Title: RPL32, Large ribosomal subunit protein eL32 in Homo sapiens (entries 1 to 292 of 1169)

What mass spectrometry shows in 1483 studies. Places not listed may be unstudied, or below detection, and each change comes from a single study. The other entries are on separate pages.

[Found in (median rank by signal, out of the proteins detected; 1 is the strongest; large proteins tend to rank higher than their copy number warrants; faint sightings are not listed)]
  hematopoietic stem cells | rank 41 of 3500 (1 study)
  OV81.2 cells | rank 64 of 7200 (1 study)
  imBMEP-A cells | rank 57 of 3500 (1 study)
  exocrine pancreas parenchyma | rank 84 of 5900 (1 study)
  VL-17A cells | rank 89 of 6100 (1 study)
  KCNR cells | rank 120 of 8700 (1 study)
  NLF cells | rank 78 of 3600 (1 study)
  colorectal cancer organoids | rank 100 of 6200 (3 studies, 100 to 2900)
  OV231 cells | rank 110 of 7200 (1 study)
  MAST109 cells | rank 130 of 8700 (1 study)
  prostate cancer organoids | rank 120 of 7100 (1 study)
  AC16 cells | rank 110 of 6500 (2 studies, 100 to 130)
  NBL-S cells | rank 91 of 3900 (1 study)
  Mast97 cells | rank 140 of 8700 (1 study)
  QH cells | rank 94 of 3500 (1 study)
  decidua | rank 75 of 1900 (1 study)
  SK-N-BE(2)-C cells | rank 120 of 4700 (1 study)
  SK-MEL-239 cells | rank 130 of 4700 (1 study)
  LN-18 cells | rank 89 of 2300 (1 study)
  cultured breast cell line | rank 160 of 6900 (1 study)
  HaCaT cells (Homo sapiens with Human alphaherpesvirus 1) | rank 150 of 5800 (1 study)
  Merkel cell carcinoma xenograft tumor (Homo sapiens with Mus musculus) | rank 210 of 11000 (1 study)
  LS174T cells | rank 140 of 4700 (2 studies, 75 to 200)
  skin organoid epidermis | rank 170 of 7100 (1 study)
  NCI-H2030 cells | rank 160 of 5600 (2 studies)
  glioma stem cells | rank 180 of 7000 (3 studies, 12 to 670)
  melanoma tumor | rank 120 of 2700 (1 study)
  SEM cells | rank 200 of 8100 (1 study)
  OCI cells | rank 120 of 2900 (1 study)
  kidney endothelial cells | rank 210 of 8500 (1 study)
  brain endothelial cells | rank 210 of 8500 (1 study)
  H9 embryonic stem cells | rank 160 of 4600 (1 study)
  LPS141 cells | rank 190 of 6600 (1 study)
  low-grade serous ovarian carcinoma cell lines | rank 180 of 5500 (1 study)
  pluripotent stem cells | rank 180 of 5600 (1 study)
  DAOY cells | rank 180 of 5900 (2 studies, 94 to 280)
  RCC4 cells | rank 190 of 6300 (1 study)
  SK-MEL-2 cells | rank 200 of 6600 (1 study)
  LS180 cells | rank 260 of 11000 (1 study)
  BE(2)-C cells | rank 180 of 5400 (2 studies, 53 to 310)
  iPSC-derived cardiomyocyte differentiation culture | rank 160 of 4400 (1 study)
  HEK293T cells (Homo sapiens with Severe acute respiratory syndrome coronavirus 2) | rank 180 of 5200 (1 study)
  blood outgrowth endothelial cells | rank 240 of 8300 (1 study)
  MD55A3 cells | rank 230 of 7700 (1 study)
  SK-MEL-147 cells | rank 230 of 8000 (1 study)
  A375R cells | rank 200 of 5600 (1 study)
  OVCAR-3 cells | rank 230 of 7300 (3 studies, 140 to 420)
  lung endothelial cells | rank 250 of 8500 (1 study)
  iPSC-derived midbrain progenitor cells | rank 220 of 6700 (1 study)
  EGI-1 cells | rank 210 of 5800 (1 study)
  BLM cells | rank 250 of 7700 (1 study)
  chorionic villi | rank 110 of 1500 (1 study)
  Ramos cells | rank 200 of 4500 (5 studies, 130 to 480)
  JeKo-1 cells | rank 220 of 5500 (1 study)
  cardiac endothelial cells | rank 280 of 8400 (1 study)
  HEK293A cells | rank 200 of 4400 (1 study)
  trophectoderm-like cells | rank 280 of 8600 (1 study)
  N/TERT keratinocytes | rank 210 of 4700 (1 study)
  liver endothelial cells | rank 280 of 8400 (1 study)
  OE33 cells | rank 210 of 4600 (2 studies, 89 to 330)
  QBI-293 cells | rank 260 of 7000 (1 study)
  BxPC-3 cells | rank 180 of 3300 (3 studies, 180 to 300)
  metastatic pancreatic ductal adenocarcinoma tumor | rank 270 of 7000 (1 study)
  HMEC-1 cells | rank 180 of 3300 (1 study)
  SCaBER cells | rank 230 of 5400 (1 study)
  JSQ-3 cells | rank 180 of 3300 (1 study)
  A431/CCKBR cells | rank 190 of 3500 (1 study)
  amniotic fluid cells | rank 170 of 2700 (1 study)
  BJ-5ta cells | rank 260 of 6400 (1 study)
  HMy2.C1R cells | rank 290 of 7700 (1 study)
  H1792 cells | rank 180 of 2900 (1 study)
  Flp-In T-REx 293 cells | rank 310 of 8300 (1 study)
  diffuse intrinsic pontine glioma cells | rank 170 of 2600 (1 study)
  SK-MEL-28 cells | rank 290 of 7000 (2 studies, 170 to 400)
  SW48 cells | rank 200 of 3400 (1 study)
  limbal epithelial stem cells | rank 220 of 4100 (1 study)
  B-ALL cells | rank 150 of 1800 (1 study)
  MelJuSo cells | rank 250 of 5000 (2 studies, 240 to 260)
  LP-1 cells | rank 320 of 8100 (1 study)
  Huh7 cells (Homo sapiens with Dengue virus) | rank 150 of 1800 (1 study)
  SK-HEP-1 cells | rank 220 of 3600 (1 study)
  Huh7 cells (Homo sapiens with Zika virus) | rank 150 of 1800 (1 study)
  pelvis bone marrow | rank 270 of 5500 (1 study)
  pancreas | rank 220 of 3600 (6 studies, 120 to 4300)
  WM239A cells | rank 310 of 7200 (1 study)
  SK-N-SH cells (Homo sapiens with West Nile virus) | rank 210 of 3200 (1 study)
  Flp-In 293 cells | rank 320 of 7700 (1 study)
  Huh7 xenograft tumor (Homo sapiens with Mus musculus) | rank 250 of 4400 (1 study)
  OKF6/TERT1 cells | rank 240 of 4100 (1 study)
  SK-N-BE(2) cells | rank 300 of 6600 (2 studies, 210 to 400)
  telencephalic organoids | rank 290 of 5900 (1 study)
  OPM-2 cells | rank 340 of 8100 (1 study)
  mobilized peripheral blood CD34+ cells | rank 340 of 8300 (1 study)
  SK-N-SH cells (Homo sapiens with Japanese encephalitis virus) | rank 220 of 3200 (1 study)
  double-positive cells | rank 290 of 5800 (1 study)
  lymphoma cell lines | rank 370 of 9100 (1 study)
  ACHN cells | rank 230 of 3400 (1 study)
  HAP1 cells | rank 330 of 7000 (12 studies, middle half 210 to 740)
  HT-29 cells | rank 330 of 7100 (6 studies, 72 to 1500)
  NCI-H1975 cells | rank 290 of 5500 (2 studies, 210 to 380)
  A549-ACE2 cells (Homo sapiens with Severe acute respiratory syndrome-related coronavirus) | rank 300 of 5700 (1 study)
  HPNE cells | rank 280 of 4900 (1 study)
  aortic endothelial cells | rank 310 of 6100 (2 studies, 250 to 370)
  HEK293 cells | rank 300 of 5500 (50 studies, middle half 210 to 520)
  gastric cancer cell lines | rank 350 of 7500 (1 study)
  HEK293 Flp-In cells | rank 370 of 8400 (1 study)
  colon cancer cells | rank 320 of 6100 (1 study)
  RD cells | rank 360 of 7700 (2 studies, 190 to 520)
  EA.hy926 cells | rank 360 of 7900 (2 studies, 320 to 400)
  fibroblasts (Homo sapiens with human cytomegalovirus) | rank 330 of 6600 (1 study)
  esophageal epithelium | rank 200 of 2500 (1 study)
  naive T cells | rank 300 of 5400 (1 study)
  leukemic stem/progenitor cells | rank 360 of 7800 (1 study)
  SH-SY5Y cells | rank 350 of 7100 (16 studies, middle half 280 to 560)
  cultured cancer cells | rank 380 of 8300 (1 study)
  SK-N-SH cells | rank 240 of 3300 (1 study)
  SKOV3-IP1 cells | rank 340 of 6300 (1 study)
  HBEC3-KT cells | rank 290 of 4600 (1 study)
  CD34+ hematopoietic stem/progenitor cells | rank 360 of 7000 (1 study)
  hESC-derived organoids | rank 360 of 7200 (1 study)
  HT-1080 cells | rank 300 of 5000 (5 studies, 190 to 1100)
  THP-1 cells (Homo sapiens with Semliki Forest virus) | rank 300 of 4900 (1 study)
  HSMM-C3 cells | rank 280 of 4100 (1 study)
  HFFF-TERT fibroblasts (Homo sapiens with Human betaherpesvirus 5) | rank 360 of 7000 (2 studies, 350 to 380)
  MOLT-16 cells | rank 250 of 3400 (1 study)
  Jurkat cells | rank 310 of 5000 (20 studies, middle half 220 to 470)
  neurons | rank 330 of 5800 (1 study)
  microglia | rank 370 of 7200 (1 study)
  H460 cells | rank 300 of 4800 (2 studies, 170 to 440)
  NCI-H1650 cells | rank 260 of 3300 (1 study)
  PEO1 cells | rank 350 of 6300 (1 study)
  intermediate monocytes | rank 280 of 4100 (1 study)
  adipose-derived stem cells | rank 250 of 3100 (1 study)
  786-O cells | rank 210 of 2200 (1 study)
  alveolar type 2 epithelial cells | rank 230 of 2600 (1 study)
  HPDE cells | rank 230 of 2500 (1 study)
  fibroblasts (Homo sapiens with Human betaherpesvirus 5) | rank 370 of 6900 (1 study)
  liver sinusoidal endothelial cells | rank 370 of 6800 (1 study)
  Ewing sarcoma cells | rank 390 of 7300 (1 study)
  HK-2 cells | rank 310 of 4600 (2 studies, 250 to 370)
  blastocyst | rank 340 of 5800 (1 study)
  fibroblasts (Homo sapiens with Murine respirovirus) | rank 390 of 7300 (1 study)
  CD4+CCR6+ T cells | rank 320 of 5000 (1 study)
  HFFF2 cells (Homo sapiens with Human betaherpesvirus 5) | rank 380 of 6800 (1 study)
  Caki-1 cells | rank 220 of 2200 (3 studies, 120 to 870)
  LUHMES cells | rank 320 of 4700 (2 studies, 210 to 430)
  D283 Med cells | rank 460 of 9600 (1 study)
  T-REx-293 cells | rank 390 of 7100 (2 studies, 170 to 610)
  induced pluripotent stem cells | rank 390 of 7000 (20 studies, middle half 240 to 1000)
  umbilical vein endothelial cells | rank 300 of 4100 (6 studies, 160 to 520)
  LNCaP AI cells | rank 380 of 6700 (1 study)
  bronchial epithelial cells | rank 290 of 3700 (3 studies, 270 to 600)
  KM12 cells | rank 350 of 5500 (2 studies, 300 to 400)
  head and neck squamous cell carcinoma tumor | rank 450 of 9200 (1 study)
  SD-1 cells | rank 360 of 5700 (1 study)
  Huh7 cells (Homo sapiens with Poliovirus) | rank 200 of 1800 (1 study)
  activated CD4+ T cells | rank 280 of 3400 (1 study)
  neural progenitor cells | rank 390 of 6500 (4 studies, 160 to 620)
  RH36 cells | rank 310 of 4300 (1 study)
  differentiated SH-SY5Y cells | rank 180 of 1300 (1 study)
  1321N1 cells | rank 500 of 11000 (1 study)
  induced hepatocytes | rank 380 of 5900 (1 study)
  HaCaT cells | rank 240 of 2300 (10 studies, middle half 160 to 560)
  A375 cells | rank 370 of 5600 (16 studies, middle half 260 to 530)
  Huh7 cells | rank 410 of 6900 (13 studies, middle half 260 to 590)
  Purkinje cells | rank 290 of 3400 (1 study)
  OCI-AML2 cells | rank 360 of 5200 (2 studies, 240 to 480)
  ECRF24 cells | rank 290 of 3300 (1 study)
  gingival fibroblasts (Homo sapiens with Human alphaherpesvirus 1) | rank 360 of 5200 (1 study)
  AC16 cells (Homo sapiens with Severe acute respiratory syndrome coronavirus 2) | rank 330 of 4400 (1 study)
  SW620 cells | rank 360 of 5000 (6 studies, 210 to 640)
  pericytes | rank 400 of 6500 (1 study)
  HFFF-TERT fibroblasts (Homo sapiens with human cytomegalovirus) | rank 380 of 5800 (1 study)
  cholangiocytes | rank 430 of 7500 (1 study)
  Calu-3 cells | rank 430 of 7400 (2 studies, 180 to 690)
  SiHa cells (Homo sapiens with Human papillomavirus type 16) | rank 320 of 3900 (1 study)
  HEL92.1.7 cells | rank 390 of 5800 (1 study)
  293T cells | rank 370 of 5400 (2 studies, 240 to 510)
  MV4-11 cells | rank 400 of 6300 (6 studies, 79 to 580)
  SIG-M5 cells | rank 390 of 5800 (1 study)
  SCC61 cells | rank 290 of 3300 (1 study)
  MEG-01 cells | rank 440 of 7300 (2 studies, 160 to 710)
  SK-N-BE(2) cells (Homo sapiens with Human alphaherpesvirus 3) | rank 380 of 5600 (1 study)
  prostate cancer cells | rank 350 of 4500 (4 studies, 280 to 600)
  jejunal enteroids | rank 420 of 6700 (1 study)
  SW1990 cells | rank 430 of 7000 (1 study)
  epidermis of skin equivalent | rank 320 of 3700 (1 study)
  HCCLM3 cells | rank 400 of 5800 (1 study)
  DLD-1 cells | rank 320 of 3800 (9 studies, middle half 210 to 450)
  ES-2 cells | rank 360 of 4800 (1 study)
  Expi293F cells | rank 310 of 3400 (1 study)
  dermal fibroblasts | rank 400 of 5700 (9 studies, middle half 240 to 600)
  meibomian gland carcinoma cells | rank 320 of 3800 (1 study)
  MIA PaCa-2 cells | rank 380 of 5100 (13 studies, middle half 260 to 660)
  A-498 cells | rank 390 of 5300 (2 studies, 260 to 510)
  neural stem cell spheroids | rank 270 of 2600 (1 study)
  iPSC-derived neurons | rank 440 of 6800 (6 studies, 240 to 1600)
  HCC827 cells | rank 360 of 4500 (2 studies, 130 to 580)
  intervertebral disc (Homo sapiens with Mycobacterium tuberculosis) | rank 200 of 1400 (1 study)
  cytotrophoblast progenitor cells | rank 290 of 2900 (1 study)
  urothelial cells (Homo sapiens with BK polyomavirus) | rank 470 of 7500 (1 study)
  mesenchymal stem cells | rank 380 of 4800 (4 studies, 190 to 2400)
  U-87 MG cells | rank 390 of 5200 (4 studies, 170 to 950)
  stratum corneum | rank 320 of 3500 (1 study)
  brainstem organoids | rank 300 of 3000 (1 study)
  RPE1 cells | rank 300 of 3000 (5 studies, 160 to 860)
  bone marrow mesenchymal progenitor cells | rank 320 of 3500 (1 study)
  valve interstitial cells | rank 480 of 7600 (1 study)
  OCI-AML5 cells | rank 430 of 5900 (1 study)
  IGROV1 cells | rank 400 of 5200 (1 study)
  H1299 cells | rank 480 of 7300 (3 studies, 190 to 660)
  hepatic stellate cells | rank 450 of 6400 (1 study)
  U-937 cells | rank 390 of 4900 (7 studies, 200 to 1500)
  HFF-1 cells (Homo sapiens with Human betaherpesvirus 5) | rank 400 of 5100 (1 study)
  CCRF-CEM cells | rank 340 of 3600 (1 study)
  ovarian tumor | rank 480 of 7300 (3 studies, 440 to 600)
  THP-1 macrophages (Homo sapiens with Vaccinia virus) | rank 480 of 7200 (1 study)
  SQ20B cells | rank 320 of 3200 (1 study)
  HSB-2 cells | rank 330 of 3300 (1 study)
  HFFF-TERT fibroblasts (Homo sapiens with Vaccinia virus) | rank 470 of 6900 (2 studies, 300 to 650)
  OCI-AML3 cells | rank 370 of 4300 (3 studies, 300 to 430)
  P12-ICHIKAWA cells | rank 330 of 3300 (1 study)
  differentiated neural progenitor cells | rank 440 of 5900 (1 study)
  Panc-1 cells | rank 420 of 5300 (9 studies, middle half 260 to 580)
  endothelial colony forming cells | rank 520 of 8300 (1 study)
  SUIT-2 cells | rank 280 of 2300 (2 studies, 210 to 340)
  Calu-3 cells (Homo sapiens with Severe acute respiratory syndrome coronavirus 2) | rank 500 of 7400 (4 studies, 190 to 1200)
  THP-1 macrophages | rank 370 of 4000 (10 studies, middle half 330 to 520)
  2102Ep cells | rank 330 of 3200 (1 study)
  LNCaP cells | rank 450 of 6000 (7 studies, 200 to 1300)
  iPSC-derived endothelial cells | rank 480 of 6700 (1 study)
  293T cells (Homo sapiens with Severe acute respiratory syndrome coronavirus 2) | rank 510 of 7600 (1 study)
  HEK293T cells | rank 410 of 4900 (49 studies, middle half 230 to 620)
  HCT116 cells | rank 420 of 5100 (34 studies, middle half 270 to 600)
  patient-derived glioblastoma cells | rank 380 of 4100 (1 study)
  memory T cells | rank 440 of 5500 (1 study)
  pancreatic stellate cells | rank 300 of 2600 (2 studies, 220 to 380)
  RKO cells | rank 430 of 5200 (9 studies, middle half 260 to 540)
  iPSC-derived cardiac cells | rank 490 of 6800 (1 study)
  HFFF-TERT fibroblasts | rank 490 of 6900 (2 studies, 290 to 690)
  induced regulatory T cells | rank 350 of 3500 (1 study)
  EOL-1 cells | rank 450 of 5900 (1 study)
  AGS cells | rank 430 of 5300 (3 studies, 400 to 780)
  H441 cells | rank 520 of 7600 (3 studies, 340 to 1000)
  Caki-2 cells | rank 270 of 2100 (2 studies, 260 to 290)
  hCMEC/D3 cells | rank 440 of 5500 (2 studies, 310 to 580)
  RPTEC/TERT1 cells | rank 350 of 3300 (2 studies, 250 to 440)
  VCaP cells | rank 480 of 6300 (2 studies, 270 to 680)
  Huh7 cells (Homo sapiens with Severe acute respiratory syndrome coronavirus 2) | rank 460 of 5900 (2 studies, 330 to 590)
  PSN1 cells | rank 570 of 8900 (1 study)
  renal proximal tubular epithelial cells (Homo sapiens with BK polyomavirus) | rank 520 of 7500 (1 study)
  KG-1 cells | rank 470 of 6000 (1 study)
  AMO-1 cells | rank 380 of 3900 (2 studies, 180 to 580)
  KM12C cells | rank 500 of 6800 (1 study)
  bone marrow plasma cells | rank 430 of 4900 (2 studies, 75 to 780)
  A549-ACE2 cells | rank 460 of 5700 (3 studies, 310 to 2400)
  urothelial cells | rank 540 of 7500 (1 study)
  OECM-1 cells | rank 500 of 6700 (1 study)
  U251 cells | rank 460 of 5400 (3 studies, 360 to 470)
  HFF-1 cells (Homo sapiens with Monkeypox virus) | rank 340 of 3000 (1 study)
  PL45 cells | rank 310 of 2500 (1 study)
  SW480 cells | rank 500 of 6500 (9 studies, middle half 330 to 660)
  NCI-H660 cells | rank 600 of 9500 (1 study)
  hTERT RPE-1 cells | rank 520 of 7100 (3 studies, 80 to 1700)
  AML cells | rank 480 of 5800 (4 studies, 210 to 730)
  MUTZ-3 cells | rank 400 of 4200 (1 study)
  cardiac microtissue | rank 360 of 3300 (1 study)
  renal proximal tubular epithelial cells | rank 540 of 7500 (1 study)
  neuroblastoma cells | rank 330 of 2700 (2 studies, 300 to 360)
  A2780 cells | rank 490 of 6100 (4 studies, 280 to 750)
  MM6 cells | rank 480 of 5900 (1 study)
  ovarian carcinoma | rank 420 of 4400 (1 study)
  PL-21 cells | rank 480 of 5700 (1 study)
  HUVEC | rank 490 of 6000 (7 studies, 250 to 1200)
  HFE145 cells | rank 310 of 2400 (1 study)
  C3A cells | rank 370 of 3400 (1 study)
  HFFF2 cells | rank 520 of 6700 (1 study)
  embryonic stem cells | rank 530 of 7100 (6 studies, 130 to 730)
  luminal progenitor cells | rank 490 of 5800 (1 study)
  TIG-3 cells | rank 520 of 6700 (1 study)
  MCF10A cells | rank 430 of 4500 (10 studies, middle half 330 to 480)
  RMG-1 cells | rank 320 of 2500 (1 study)
  keratinocytes | rank 410 of 4100 (6 studies, 89 to 760)
  DKFZ-BT40 cells | rank 490 of 5600 (1 study)
  A431 cells | rank 510 of 6200 (4 studies, 250 to 600)
  pancreatic cancer cells | rank 520 of 6300 (3 studies, 68 to 1300)
  NIH:OVCAR-3 cells | rank 460 of 4900 (1 study)
  lung microvascular endothelial cells | rank 440 of 4600 (1 study)
  rectal cancer | rank 420 of 4000 (1 study)
  MM.1S cells | rank 490 of 5600 (8 studies, middle half 330 to 620)
  Mono-Mac-6 cells | rank 510 of 6000 (1 study)
  U1 cells (Homo sapiens with Human immunodeficiency virus 1) | rank 530 of 6400 (1 study)